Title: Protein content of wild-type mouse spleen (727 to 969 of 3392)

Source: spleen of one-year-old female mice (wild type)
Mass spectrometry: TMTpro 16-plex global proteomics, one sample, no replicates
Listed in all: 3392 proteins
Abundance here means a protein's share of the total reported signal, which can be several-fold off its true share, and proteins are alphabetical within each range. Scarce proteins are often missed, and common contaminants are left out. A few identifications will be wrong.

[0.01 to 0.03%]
Acad9
Add3
Afg3l2
Ak2
Ankfy1
Ap1g1
Ap3b1
Apex1
Apoe
Arap1
Arcn1
Arhgef1
Arl8b
As3mt
Asrgl1
Banf1
Brk1
C1qbp
Cab39
Cacna2d1
Cacybp
Calu
Camk2d
Camp
Cd2ap
Cd74
Cdv3
Cfh
Chmp1b1
Clip1
Clu
Cnn3
Cnot1
Comt
Cops2
Cpne1
Csde1
Csk
Csnk2a1
Cstb
Ctbp1
Ctnnb1
Ctsh
Cul3
Cybb
Cyfip1
Ddx6
Dnaja1
Dnajc3
Dnajc8
Dnpep
Ecpas
Efhd2
Eif3b
Eif3d
Eif3f
Eif3j2
Eif4a2
Eif4a3
Eif4g2
Emilin1
Epb42
Eps15l1
Erap1
Fdps
Fech
Fkbp2
Fkbp3
Flot2
Fubp1
G3bp1
Glo1
Gltp
Gm2a
Gmfb
Gna13
Gnpda1
Gns
Gpd1l
Gpnmb
Gss
Gucy1b1
Gusb
H2-D1
Hdac1
Hexa
Hint1
Hk2
Hm13
Hmgn2
Hnrnpul1
Hsd17b10
Hspa1a
Hspb1
Iars2
Ifi204
Ifi30
Ighg1
Ilf2
Impa1
Impdh2
Iqgap2
Itga6
Itih1
Itih4
Kars1
Kpna3
Lama5
Lamp2
Lcn2
Lims1
Lipa
Lpp
Luc7l2
M6pr
Man2a1
Man2b1
Mapre1
Mars1
Mat2a
Metap2
Mif
Mlec
Mob1b
Mri1
Mthfd1l
Mtpn
Mybbp1a
Myl9
Myo18a
Naaa
Nap1l1
Napa
Nasp
Naxe
Nceh1
Ndufs2
Nid1
Nipsnap3b
Nit2
Nolc1
Nomo1
Nrdc
Nsfl1c
Otub1
Pbdc1
Pcmt1
Pcnp
Pdcd5
Pdlim2
Pdxk
Pgp
Picalm
Pip4k2b
Plbd2
Pld3
Plekho2
Pls3
Ppif
Ppm1g
Ppt1
Prelp
Prkag1
Prkar2a
Prpf19
Psmb10
Psmb2
Psmb8
Psmd4
Psmd5
Psmd6
Ptbp3
Puf60
Qars1
Qdpr
Rab2a
Rab5c
Rab6a
Rad23a
Rad23b
Rbm39
Rigi
Rnpep
Rpa1
Rpl11
Rpl18a
Rpl21
Rpl23
Rpl26
Rpl31
Rpl38
Rpl4
Rpl7
Rps17
Rps24
S100a6
Sae1
Samm50
Sarnp
Scfd1
Sec22b
Sec61a1
Septin8
Sfxn3
Smc1a
Snrpc
Snx1
Snx9
Spr
Srsf4
Srsf6
Ssrp1
Stat3
Stk24
Sumo2
Supt5h
Syk
Tars1
Tcea1
Thumpd1
Timm44
Tjp1
Tra2b
Ttc38
Ttll12
Twf1
Twf2
Txndc17
Txnl1
Uap1l1
Ube2i
Ube2m
Ufm1
Usp15
Usp7
Usp9x
Vapa
Vapb
Vps29
Vps4a
Washc2
Zmpste24
Zyx